Title: Bacillus subtilis yqjN Uncharacterized protein YqjN

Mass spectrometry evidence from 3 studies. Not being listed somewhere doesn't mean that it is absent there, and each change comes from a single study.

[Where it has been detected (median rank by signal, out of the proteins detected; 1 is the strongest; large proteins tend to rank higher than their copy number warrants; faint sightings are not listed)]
- pellicle biofilm: no. 1100 of 2500 (1 study)
- cultured cells: no. 1100 of 1700 (1 study)

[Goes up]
- Bacillus subtilis PY79 cells with clean deletion of rsbRA-rsbS and all other stressosome components | 3% ethanol (60 min) vs untreated, in stressosome deletion strain | quantified only in Deletion ethanol (n=3)
- pellicle biofilm of Bacillus subtilis NCIB 3610 | 20 h vs 8 h of biofilm growth | 2.3-fold (n=3)
- pellicle biofilm of Bacillus subtilis NCIB 3610 | 32 h vs 8 h of biofilm growth | 2.4-fold (n=3)